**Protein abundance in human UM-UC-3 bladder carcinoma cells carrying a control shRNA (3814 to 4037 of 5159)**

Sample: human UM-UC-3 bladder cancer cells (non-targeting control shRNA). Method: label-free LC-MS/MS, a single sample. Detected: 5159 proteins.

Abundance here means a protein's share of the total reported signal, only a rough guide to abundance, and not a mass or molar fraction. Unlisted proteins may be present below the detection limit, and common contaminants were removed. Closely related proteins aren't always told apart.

  CCDC22 (Coiled-coil domain-containing protein 22) | 9.3 ppm
  MED16 (Mediator of RNA polymerase II transcription subunit 16) | 9.3 ppm
  STX10 (Syntaxin-10) | 9.3 ppm
  PIK3CA (Phosphatidylinositol 4,5-bisphosphate 3-kinase catalytic subunit alpha isoform) | 9.3 ppm
  PMM2 (Phosphomannomutase 2) | 9.3 ppm
  ZMIZ1 (Zinc finger MIZ domain-containing protein 1) | 9.3 ppm
  ATE1 (Arginyl-tRNA--protein transferase 1) | 9.3 ppm
  CDKN2AIPNL (CDKN2AIP N-terminal-like protein) | 9.3 ppm
  CC2D1A (Coiled-coil and C2 domain-containing protein 1A) | 9.3 ppm
  FGF2 (Fibroblast growth factor 2) | 9.3 ppm
  PCBD2 (Pterin-4-alpha-carbinolamine dehydratase 2) | 9.3 ppm
  BRD7 (Bromodomain-containing protein 7) | 9.2 ppm
  CSRP2 (Cysteine and glycine-rich protein 2) | 9.2 ppm
  RBBP6 (E3 ubiquitin-protein ligase RBBP6) | 9.2 ppm
  SDHD (Succinate dehydrogenase [ubiquinone] cytochrome b small subunit, mitochondrial) | 9.2 ppm
  SPCS1 (Signal peptidase complex subunit 1) | 9.2 ppm
  INPP5K (Inositol polyphosphate 5-phosphatase K) | 9.2 ppm
  GON7 (EKC/KEOPS complex subunit GON7) | 9.2 ppm
  POLR3A (DNA-directed RNA polymerase III subunit RPC1) | 9.2 ppm
  YIPF3 (Protein YIPF3) | 9.1 ppm
  MAP4K5 (Mitogen-activated protein kinase kinase kinase kinase 5) | 9.1 ppm
  DMAP1 (DNA methyltransferase 1-associated protein 1) | 9.1 ppm
  ANKLE2 (Ankyrin repeat and LEM domain-containing protein 2) | 9.1 ppm
  MAU2 (MAU2 chromatid cohesion factor homolog) | 9.1 ppm
  ATF7IP (Activating transcription factor 7-interacting protein 1) | 9.1 ppm
  RAB4A (Ras-related protein Rab-4A) | 9.1 ppm
  CWC27 (Spliceosome-associated protein CWC27 homolog) | 9.1 ppm
  COG6 (Conserved oligomeric Golgi complex subunit 6) | 9.1 ppm
  FOSL1 (Fos-related antigen 1) | 9.1 ppm
  TOX4 (TOX high mobility group box family member 4) | 9 ppm
  MSMO1 (Methylsterol monooxygenase 1) | 9 ppm
  CERT1 (Ceramide transfer protein) | 9 ppm
  FAM118B (Protein FAM118B) | 9 ppm
  GPX8 (Probable glutathione peroxidase 8) | 9 ppm
  VPS16 (Vacuolar protein sorting-associated protein 16 homolog) | 9 ppm
  HSPA1L (Heat shock 70 kDa protein 1-like) | 9 ppm
  RAB3B (Ras-related protein Rab-3B) | 8.9 ppm
  EXOC8 (Exocyst complex component 8) | 8.9 ppm
  PDXDC1 (Pyridoxal-dependent decarboxylase domain-containing protein 1) | 8.9 ppm
  LCMT1 (Leucine carboxyl methyltransferase 1) | 8.9 ppm
  ARHGAP12 (Rho GTPase-activating protein 12) | 8.9 ppm
  SYNE2 (Nesprin-2) | 8.9 ppm
  FKBP9 (Peptidyl-prolyl cis-trans isomerase FKBP9) | 8.9 ppm
  SPATS2 (Spermatogenesis-associated serine-rich protein 2) | 8.9 ppm
  NIPSNAP2 (Protein NipSnap homolog 2) | 8.9 ppm
  DPH2 (2-(3-amino-3-carboxypropyl)histidine synthase subunit 2) | 8.9 ppm
  CNOT4 (CCR4-NOT transcription complex subunit 4) | 8.9 ppm
  APOL2 (Apolipoprotein L2) | 8.9 ppm
  HMG20A (High mobility group protein 20A) | 8.9 ppm
  ZNF451 (E3 SUMO-protein ligase ZNF451) | 8.9 ppm
  ENG (Endoglin) | 8.9 ppm
  TRMT2A (tRNA (uracil-5-)-methyltransferase homolog A) | 8.9 ppm
  TTC9C (Tetratricopeptide repeat protein 9C) | 8.9 ppm
  MRPL46 (Large ribosomal subunit protein mL46) | 8.8 ppm
  MAGOHB (Protein mago nashi homolog 2) | 8.8 ppm
  USP34 (Ubiquitin carboxyl-terminal hydrolase 34) | 8.8 ppm
  ZC3H11A (Zinc finger CCCH domain-containing protein 11A) | 8.8 ppm
  TMEM35B (Transmembrane protein 35B) | 8.8 ppm
  CDK8 (Cyclin-dependent kinase 8) | 8.8 ppm
  PDP1 ([Pyruvate dehydrogenase [acetyl-transferring]]-phosphatase 1, mitochondrial) | 8.8 ppm
  QSER1 (Glutamine and serine-rich protein 1) | 8.7 ppm
  JPT2 (Jupiter microtubule associated homolog 2) | 8.7 ppm
  TGFBRAP1 (Transforming growth factor-beta receptor-associated protein 1) | 8.7 ppm
  PLSCR1 (Phospholipid scramblase 1) | 8.7 ppm
  RSRC2 (Arginine/serine-rich coiled-coil protein 2) | 8.7 ppm
  JUN (Transcription factor Jun) | 8.7 ppm
  MRPS11 (Small ribosomal subunit protein uS11m) | 8.6 ppm
  EIF4E2 (Eukaryotic translation initiation factor 4E type 2) | 8.6 ppm
  PFKFB3 (6-phosphofructo-2-kinase/fructose-2,6-bisphosphatase 3) | 8.6 ppm
  ARL2BP (ADP-ribosylation factor-like protein 2-binding protein) | 8.6 ppm
  GPN3 (GPN-loop GTPase 3) | 8.6 ppm
  BPTF (Nucleosome-remodeling factor subunit BPTF) | 8.6 ppm
  NUDT16 (U8 snoRNA-decapping enzyme) | 8.6 ppm
  SMG6 (Telomerase-binding protein EST1A) | 8.6 ppm
  ATG13 (Autophagy-related protein 13) | 8.6 ppm
  MMP24OS (Protein MMP24OS) | 8.6 ppm
  KIAA2013 (Uncharacterized protein KIAA2013) | 8.6 ppm
  RBM33 (RNA-binding protein 33) | 8.6 ppm
  MTRES1 (Mitochondrial transcription rescue factor 1) | 8.6 ppm
  MAPRE3 (Microtubule-associated protein RP/EB family member 3) | 8.6 ppm
  ALDH5A1 (Succinate-semialdehyde dehydrogenase, mitochondrial) | 8.6 ppm
  MED6 (Mediator of RNA polymerase II transcription subunit 6) | 8.6 ppm
  TMEM161A (Transmembrane protein 161A) | 8.6 ppm
  MT-ND5 (NADH-ubiquinone oxidoreductase chain 5) | 8.5 ppm
  TMED3 (Transmembrane emp24 domain-containing protein 3) | 8.5 ppm
  DGKH (Diacylglycerol kinase eta) | 8.5 ppm
  NRAS (GTPase NRas) | 8.5 ppm
  GLTP (Glycolipid transfer protein) | 8.5 ppm
  TMTC3 (Protein O-mannosyl-transferase TMTC3) | 8.5 ppm
  EGLN1 (Egl nine homolog 1) | 8.5 ppm
  FERMT1 (Fermitin family homolog 1) | 8.5 ppm
  GDE1 (Glycerophosphodiester phosphodiesterase 1) | 8.5 ppm
  B4GALT1 (Beta-1,4-galactosyltransferase 1) | 8.5 ppm
  NUDT19 (Acyl-coenzyme A diphosphatase NUDT19) | 8.4 ppm
  SUN1 (SUN domain-containing protein 1) | 8.4 ppm
  CD47 (Leukocyte surface antigen CD47) | 8.4 ppm
  ATP6V1F (V-type proton ATPase subunit F) | 8.4 ppm
  RAPGEF6 (Rap guanine nucleotide exchange factor 6) | 8.4 ppm
  FBXO17 (F-box only protein 17) | 8.4 ppm
  ERBIN (Erbin) | 8.4 ppm
  DNAJC10 (DnaJ homolog subfamily C member 10) | 8.4 ppm
  CD58 (Lymphocyte function-associated antigen 3) | 8.4 ppm
  BCKDHA (2-oxoisovalerate dehydrogenase subunit alpha, mitochondrial) | 8.4 ppm
  TEAD1 (Transcriptional enhancer factor TEF-1) | 8.3 ppm
  TDP2 (Tyrosyl-DNA phosphodiesterase 2) | 8.3 ppm
  MTMR1 (Phosphatidylinositol-3-phosphate phosphatase MTMR1) | 8.3 ppm
  ATG12 (Ubiquitin-like protein ATG12) | 8.3 ppm
  NFKBIB (NF-kappa-B inhibitor beta) | 8.3 ppm
  PSMB8 (Proteasome subunit beta type-8) | 8.3 ppm
  KGD4 (Alpha-ketoglutarate dehydrogenase component 4) | 8.3 ppm
  POGK (Pogo transposable element with KRAB domain) | 8.3 ppm
  LPCAT3 (Lysophospholipid acyltransferase 5) | 8.3 ppm
  EIF2D (Eukaryotic translation initiation factor 2D) | 8.2 ppm
  CCDC88A (Girdin) | 8.2 ppm
  RALA (Ras-related protein Ral-A) | 8.2 ppm
  TRIML2 (Probable E3 ubiquitin-protein ligase TRIML2) | 8.2 ppm
  CEP44 (Centrosomal protein of 44 kDa) | 8.2 ppm
  NDUFAF6 (NADH dehydrogenase (ubiquinone) complex I, assembly factor 6) | 8.2 ppm
  RABL6 (Rab-like protein 6) | 8.2 ppm
  CTIF (CBP80/20-dependent translation initiation factor) | 8.2 ppm
  COG5 (Conserved oligomeric Golgi complex subunit 5) | 8.2 ppm
  NDUFB3 (NADH dehydrogenase [ubiquinone] 1 beta subcomplex subunit 3) | 8.2 ppm
  SCRN2 (Secernin-2) | 8.2 ppm
  AUP1 (Lipid droplet-regulating VLDL assembly factor AUP1) | 8.1 ppm
  NNT (NAD(P) transhydrogenase, mitochondrial) | 8.1 ppm
  MRPS33 (Small ribosomal subunit protein mS33) | 8.1 ppm
  PPIC (Peptidyl-prolyl cis-trans isomerase C) | 8.1 ppm
  COQ9 (Ubiquinone biosynthesis protein COQ9, mitochondrial) | 8.1 ppm
  TMX4 (Thioredoxin-related transmembrane protein 4) | 8.1 ppm
  PNMA2 (Paraneoplastic antigen Ma2) | 8.1 ppm
  VRK2 (Serine/threonine-protein kinase VRK2) | 8.1 ppm
  NECAP1 (Adaptin ear-binding coat-associated protein 1) | 8.1 ppm
  MTMR9 (Myotubularin-related protein 9) | 8.1 ppm
  PRRC1 (Protein PRRC1) | 8.1 ppm
  TRIM24 (Transcription intermediary factor 1-alpha) | 8 ppm
  TNFRSF11A (Tumor necrosis factor receptor superfamily member 11A) | 8 ppm
  ZNF330 (Zinc finger protein 330) | 8 ppm
  CLASRP (CLK4-associating serine/arginine rich protein) | 8 ppm
  STEAP1 (STEAP1 protein) | 8 ppm
  TMEM223 (Transmembrane protein 223) | 8 ppm
  MRPL40 (Large ribosomal subunit protein mL40) | 8 ppm
  CSTF2T (Cleavage stimulation factor subunit 2 tau variant) | 8 ppm
  VPS72 (Vacuolar protein sorting-associated protein 72 homolog) | 8 ppm
  POFUT2 (GDP-fucose protein O-fucosyltransferase 2) | 8 ppm
  WIPF2 (WAS/WASL-interacting protein family member 2) | 8 ppm
  SLC12A2 (Solute carrier family 12 member 2) | 8 ppm
  CCNL1 (Cyclin-L1) | 8 ppm
  ADA (Adenosine deaminase) | 7.9 ppm
  SHOC2 (Leucine-rich repeat protein SHOC-2) | 7.9 ppm
  TUBGCP4 (Gamma-tubulin complex component 4) | 7.9 ppm
  PDRG1 (p53 and DNA damage-regulated protein 1) | 7.9 ppm
  WASH2P (WAS protein family homolog 2) | 7.9 ppm
  AAK1 (AP2-associated protein kinase 1) | 7.9 ppm
  RETSAT (All-trans-retinol 13,14-reductase) | 7.9 ppm
  BAD (Bcl2-associated agonist of cell death) | 7.9 ppm
  ZNF346 (Zinc finger protein 346) | 7.9 ppm
  HEXA (Beta-hexosaminidase subunit alpha) | 7.9 ppm
  INTS10 (Integrator complex subunit 10) | 7.8 ppm
  CAMSAP1 (Calmodulin-regulated spectrin-associated protein 1) | 7.8 ppm
  KCTD5 (BTB/POZ domain-containing protein KCTD5) | 7.8 ppm
  DERA (Deoxyribose-phosphate aldolase) | 7.8 ppm
  DNLZ (DNL-type zinc finger protein) | 7.8 ppm
  HAPLN1 (Hyaluronan and proteoglycan link protein 1) | 7.8 ppm
  KRAS (GTPase KRas) | 7.8 ppm
  HIF1AN (Hypoxia-inducible factor 1-alpha inhibitor) | 7.7 ppm
  MTCL2 (Microtubule cross-linking factor 2) | 7.7 ppm
  DNAJC21 (DnaJ homolog subfamily C member 21) | 7.7 ppm
  TUT4 (Terminal uridylyltransferase 4) | 7.7 ppm
  PSMB9 (Proteasome subunit beta type-9) | 7.7 ppm
  ERI3 (ERI1 exoribonuclease 3) | 7.7 ppm
  RING1 (E3 ubiquitin-protein ligase RING1) | 7.7 ppm
  FRMD6 (FERM domain-containing protein 6) | 7.7 ppm
  PEX3 (Peroxisomal biogenesis factor 3) | 7.7 ppm
  ARFIP2 (Arfaptin-2) | 7.7 ppm
  CNOT6 (CCR4-NOT transcription complex subunit 6) | 7.6 ppm
  PI4KA (Phosphatidylinositol 4-kinase alpha) | 7.6 ppm
  NUF2 (Kinetochore protein Nuf2) | 7.6 ppm
  UBE2Q1 (Ubiquitin-conjugating enzyme E2 Q1) | 7.6 ppm
  INTS2 (Integrator complex subunit 2) | 7.6 ppm
  LYPLAL1 (Lysophospholipase-like protein 1) | 7.6 ppm
  UBE2D1 (Ubiquitin-conjugating enzyme E2 D1) | 7.6 ppm
  PSEN1 (Presenilin-1) | 7.6 ppm
  ZNHIT3 (Zinc finger HIT domain-containing protein 3) | 7.6 ppm
  ARHGEF12 (Rho guanine nucleotide exchange factor 12) | 7.6 ppm
  ICMT (Protein-S-isoprenylcysteine O-methyltransferase) | 7.5 ppm
  ATP5PF (ATP synthase peripheral stalk subunit F6, mitochondrial) | 7.5 ppm
  MTIF2 (Translation initiation factor IF-2, mitochondrial) | 7.5 ppm
  PRPF18 (Pre-mRNA-splicing factor 18) | 7.5 ppm
  IP6K1 (Inositol hexakisphosphate kinase 1) | 7.5 ppm
  ARMC10 (Armadillo repeat-containing protein 10) | 7.5 ppm
  CDK2AP2 (Cyclin-dependent kinase 2-associated protein 2) | 7.4 ppm
  HERC5 (E3 ISG15--protein ligase HERC5) | 7.4 ppm
  SCPEP1 (Retinoid-inducible serine carboxypeptidase) | 7.4 ppm
  TRIOBP (TRIO and F-actin-binding protein) | 7.4 ppm
  CBX8 (Chromobox protein homolog 8) | 7.4 ppm
  CPT2 (Carnitine O-palmitoyltransferase 2, mitochondrial) | 7.4 ppm
  SUMO2 (Small ubiquitin-related modifier 2) | 7.4 ppm
  KIF18B (Kinesin-like protein KIF18B) | 7.4 ppm
  PHRF1 (PHD and RING finger domain-containing protein 1) | 7.4 ppm
  EHMT1 (Histone-lysine N-methyltransferase EHMT1) | 7.4 ppm
  TLK2 (Serine/threonine-protein kinase tousled-like 2) | 7.4 ppm
  METTL14 (N(6)-adenosine-methyltransferase non-catalytic subunit METTL14) | 7.3 ppm
  EPN2 (Epsin-2) | 7.3 ppm
  ZBTB7A (Zinc finger and BTB domain-containing protein 7A) | 7.3 ppm
  NEPRO (Nucleolus and neural progenitor protein) | 7.3 ppm
  CANT1 (Soluble calcium-activated nucleotidase 1) | 7.3 ppm
  MYL3 (Myosin light chain 3) | 7.3 ppm
  ATRX (Transcriptional regulator ATRX) | 7.3 ppm
  FTL (Ferritin light chain) | 7.3 ppm
  CRIPT (Cysteine-rich PDZ-binding protein) | 7.3 ppm
  ALG10 (Dol-P-Glc:Glc(2)Man(9)GlcNAc(2)-PP-Dol alpha-1,2-glucosyltransferase) | 7.3 ppm
  TUBA1A (Tubulin alpha-1A chain) | 7.2 ppm
  NISCH (Nischarin) | 7.2 ppm
  KCT2 (Keratinocyte-associated transmembrane protein 2) | 7.2 ppm
  ATL2 (Atlastin-2) | 7.2 ppm
  PPP2R5A (Serine/threonine-protein phosphatase 2A 56 kDa regulatory subunit alpha isoform) | 7.2 ppm
  ARL2 (ADP-ribosylation factor-like protein 2) | 7.2 ppm
  GUF1 (Translation factor GUF1, mitochondrial) | 7.2 ppm
  KTI12 (Protein KTI12 homolog) | 7.2 ppm
  VPS35L (VPS35 endosomal protein-sorting factor-like) | 7.2 ppm
  COG4 (Conserved oligomeric Golgi complex subunit 4) | 7.2 ppm
  NR2C2AP (Nuclear receptor 2C2-associated protein) | 7.2 ppm
  SYNRG (Synergin gamma) | 7.2 ppm
  NKIRAS1 (NF-kappa-B inhibitor-interacting Ras-like protein 1) | 7.2 ppm